== RRP12 (Ribosomal RNA-processing protein 12) in Saccharomyces cerevisiae ==

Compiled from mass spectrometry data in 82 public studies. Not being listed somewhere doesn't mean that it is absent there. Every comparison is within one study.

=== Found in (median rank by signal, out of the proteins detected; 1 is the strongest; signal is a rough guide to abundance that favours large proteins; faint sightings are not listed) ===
  cultured cells: #780 of 3200 (72 studies, middle half 600 to 1300)
  meiotic cells: #1300 of 2600 (1 study)

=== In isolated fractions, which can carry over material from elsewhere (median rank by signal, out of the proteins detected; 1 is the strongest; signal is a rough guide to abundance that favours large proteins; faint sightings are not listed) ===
  cultured cells, ribosomes: #98 of 1900 (1 study)
  cultured cells, chromatin: #190 of 4300 (2 studies, 75 to 300)
  cultured cells, carbonate-washed membranes: #210 of 2900 (1 study)
  cultured cells, 78,000 g pellet: #240 of 2800 (1 study)
  cultured cells, pellet fraction (high molecular weight complexes): #150 of 830 (1 study)
  cultured cells, 24,000 g pellet: #300 of 3400 (1 study)
  cultured cells, nucleus: #320 of 3400 (1 study)
  cultured cells, crude membranes: #330 of 3500 (1 study)
  cultured cells, insoluble fraction: #330 of 3000 (2 studies, 280 to 380)
  cultured cells, 12,000 g pellet: #360 of 3600 (1 study)
  cultured cells, ER membranes, Rtn1 immunoisolation: #300 of 2300 (1 study)
  cultured cells, ER membranes, Elo3 immunoisolation: #350 of 2100 (1 study)
  cultured cells, 6,000 g pellet: #530 of 4000 (1 study)
  cultured cells, vacuoles: #400 of 2000 (1 study)
  cultured cells, cytosol: #540 of 2600 (1 study)
  cultured cells, 1,000 g pellet: #700 of 3900 (1 study)
  cultured cells, 3,000 g pellet: #750 of 3900 (1 study)
  cultured cells, mitochondria: #680 of 3000 (1 study)
  cultured cells, soluble fraction: #620 of 2400 (2 studies, 590 to 650)

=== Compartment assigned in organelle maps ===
  nucleus: yeast cells

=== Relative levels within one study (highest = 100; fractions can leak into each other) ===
  fractions of cultured cells: carbonate-washed membranes 100, crude membranes 67, ER membranes, Rtn1 immunoisolation 63, whole 52
  fractions of cultured cells: 78,000 g pellet 100, 24,000 g pellet 78, 12,000 g pellet 63, 6,000 g pellet 56, down to cytosol 36

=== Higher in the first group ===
  sucrose gradient fractions of formaldehyde-crosslinked cytoplasmic extracts from Saccharomyces cerevisiae BY4741 cells; 0.45 mM H2O2 (15 min) vs untreated, monosome fraction: 2.7x (n=4)
  sucrose gradient fractions of formaldehyde-crosslinked cytoplasmic extracts from Saccharomyces cerevisiae BY4741 cells; 10 mM 3-AT (15 min) vs untreated, monosome fraction: 2.1x (n=4)
  Saccharomyces cerevisiae cells; 30 min recovery vs YPE growth, wild type: 1.6x (n=3)
  Saccharomyces cerevisiae cells; 2 h recovery vs YPE growth, wild type: 2.2x (n=3)

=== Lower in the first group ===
  wild-type Saccharomyces cerevisiae cells grown in SCD medium; tunicamycin (4 h) vs untreated: 1.8x (n=4)
  wild-type Saccharomyces cerevisiae cells grown in SCD medium; tunicamycin (4 h) vs untreated, in rpn4 deletion cells: 1.6x (n=4)
  Saccharomyces cerevisiae chemostat cultures at dilution rate 0.2 per hour; nitrogen limitation (C/N 30) vs carbon limitation: 1.4x (n=2)
  Saccharomyces cerevisiae chemostat cultures at dilution rate 0.2 per hour; nitrogen limitation (C/N 50) vs carbon limitation: 1.6x (n=2)
  Saccharomyces cerevisiae cells; 42 °C for 60 min vs 25 °C, Hsf1-depleted Msn2/4-deleted cells: 16x (n=3)
  Saccharomyces cerevisiae cells; 37 °C for 60 min vs 25 °C, Hsf1-depleted Msn2/4-deleted cells: 2.2x (n=3)
  Saccharomyces cerevisiae cells; Hsf1 depletion with Msn2/Msn4 deletion vs wild type, at 42 °C for 60 min: 8.5x (n=3)
  clarified lysate of Saccharomyces cerevisiae BY4742 cells from log-phase culture; desiccated and rehydrated soluble fraction vs total lysate: 1.5x (n=3)
  whole-cell homogenate of Saccharomyces cerevisiae (strain SSY122) cells grown in SCD medium; 2 ug/ml tunicamycin (3 h) vs untreated: 1.6x (n=3)
  Saccharomyces cerevisiae cells; ethanol vs glucose as carbon source, wild type: 1.9x (n=4)
  haploid Saccharomyces cerevisiae cells grown in SCD medium; prior heat shock vs no heat shock, 1 h glucose starvation: 1.6x (n=4)

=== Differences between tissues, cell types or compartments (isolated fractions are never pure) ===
  high-speed sedimentation fractions of cross-linked lysate of Saccharomyces cerevisiae cells expressing Myc-tagged Tpk3; pellet vs supernatant fraction, unstressed: 11x higher (n=3)
  Saccharomyces cerevisiae cells expressing Elo3 bait grown in SCD complete medium; Elo3-isolated ER membranes vs whole cell lysate: 1.4x higher (n=3)
  Saccharomyces cerevisiae cells expressing Rtn1 bait grown in SCD complete medium; Rtn1-isolated ER membranes vs whole cell lysate: 1.4x higher (n=3)

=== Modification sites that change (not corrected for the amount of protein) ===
  S1059 phosphorylation (Q12754): Saccharomyces cerevisiae BY4741 cells; starvation vs exponential growth: 1.8x lower (n=2)